Saccharomyces cerevisiae YHM2 (Citrate/oxoglutarate carrier protein)

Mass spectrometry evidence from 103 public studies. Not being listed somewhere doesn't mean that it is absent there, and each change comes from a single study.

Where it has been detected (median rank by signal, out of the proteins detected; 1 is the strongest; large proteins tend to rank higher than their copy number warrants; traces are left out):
cultured cells  no. 570 of 3000 (80 studies, middle half 430 to 860)
meiotic cells  no. 550 of 2600 (1 study)
colonies  no. 990 of 2500 (1 study)

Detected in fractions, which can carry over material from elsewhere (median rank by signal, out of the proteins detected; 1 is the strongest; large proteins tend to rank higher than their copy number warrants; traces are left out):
cultured cells, ER membranes, Elo3 immunoisolation  no. 89 of 2100 (1 study)
cultured cells, mitochondria  no. 120 of 2600 (7 studies, 68 to 270)
cultured cells, 3,000 g pellet  no. 160 of 3900 (1 study)
cultured cells, vacuolar membrane  no. 130 of 2600 (1 study)
cultured cells, carbonate-washed membranes  no. 170 of 2900 (1 study)
cultured cells, 1,000 g pellet  no. 210 of 3900 (1 study)
cultured cells, nucleus  no. 230 of 3300 (1 study)
cultured cells, 6,000 g pellet  no. 400 of 4000 (1 study)
cultured cells, ER membranes, Rtn1 immunoisolation  no. 340 of 1600 (1 study)
cultured cells, vacuoles  no. 390 of 2100 (1 study)
cultured cells, crude membranes  no. 520 of 3500 (1 study)
cultured cells, insoluble fraction  no. 500 of 3000 (2 studies, 390 to 610)
cultured cells, ribosomes  no. 410 of 1900 (1 study)
cultured cells, chromatin  no. 980 of 4300 (2 studies, 650 to 1300)

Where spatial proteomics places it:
mitochondrion  yeast cells

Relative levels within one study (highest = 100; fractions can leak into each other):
fractions of cultured cells: ER membranes, Rtn1 immunoisolation 100, carbonate-washed membranes 88, crude membranes 38, whole 22
fractions of cultured cells: 3,000 g pellet 100, 1,000 g pellet 64, 6,000 g pellet 28, cytosol 1, down to 24,000 g pellet 1

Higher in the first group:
Zeocin vs untreated, in arp8 deletion cells [whole-cell extract of alpha-factor G1-arrested Saccharomyces cerevisiae cells]: 1.3-fold (n=3)
rrp6 deletion vs wild type, both naive [Saccharomyces cerevisiae BY4741 rrp6 deletion cells vs Saccharomyces cerevisiae BY4741 wild-type cells]: 2.1-fold (n=4)
ethanol vs glucose as carbon source, wild type [Saccharomyces cerevisiae cells]: 1.8-fold (n=4)

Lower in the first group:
tunicamycin (4 h) vs untreated [wild-type Saccharomyces cerevisiae cells grown in SCD medium]: 1.6-fold (n=4)
NatA catalytic subunit (naa10) knockout vs wild type, both in synthetic complete medium at 30 °C [BY4741 yeast cells]: 2.1-fold (n=4)
NatA knockout vs wild type, both grown on glycerol [BY4741 yeast cells]: 1.7-fold (n=3)
42 °C for 60 min vs 25 °C, Hsf1-depleted Msn2/4-deleted cells [Saccharomyces cerevisiae cells]: 2.8-fold (n=3)
37 °C for 60 min vs 25 °C, Hsf1-depleted Msn2/4-deleted cells [Saccharomyces cerevisiae cells]: 1.8-fold (n=3)
desiccated and rehydrated soluble fraction vs total lysate [clarified lysate of Saccharomyces cerevisiae BY4742 cells from log-phase culture]: 4.4-fold (n=3)
PSD1 overexpression import stress vs no stress [whole-cell lysates of W303 yeast expressing V5-Pdr3]: 1.5-fold (n=3)
prior heat shock vs no heat shock, 1 h glucose starvation [haploid Saccharomyces cerevisiae cells grown in SCD medium]: 1.7-fold (n=4)

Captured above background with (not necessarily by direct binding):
wild-type uS5-FTP pull-down vs FTP alone [FTP affinity purifications from Saccharomyces cerevisiae cells]: quantified only in uS5 wild type (n=4)
Mcm4-GFP pull-down vs untagged control, both untreated [GFP-trap pull-downs from Saccharomyces cerevisiae W303 cells]: 2.5-fold (n=4)
Mic60-PA pull-down vs untagged wild-type control [Protein A affinity purifications from Saccharomyces cerevisiae mitochondria]: 27-fold (n=4)
Psd1-His vs untagged wild type [Psd1-His containing complexes from mitochondria of Saccharomyces cerevisiae]: 3.5-fold (n=4)
Aim11-HA pull-down vs empty vector [anti-HA immunoprecipitates from isolated mitochondria of Saccharomyces cerevisiae]: 8.7-fold (n=2)

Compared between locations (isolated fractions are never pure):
Elo3-isolated ER membranes vs whole cell lysate [Saccharomyces cerevisiae cells expressing Elo3 bait grown in SCD complete medium]: 7-fold higher (n=3)
Rtn1-isolated ER membranes vs whole cell lysate [Saccharomyces cerevisiae cells expressing Rtn1 bait grown in SCD complete medium]: 7.2-fold higher (n=3)

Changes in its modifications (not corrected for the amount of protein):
S3 phosphorylation (Q04013): nitrogen starvation vs exponential growth, wild type [Saccharomyces cerevisiae wild-type cells grown in synthetic dextrose complete medium]: 1.6-fold lower (n=6)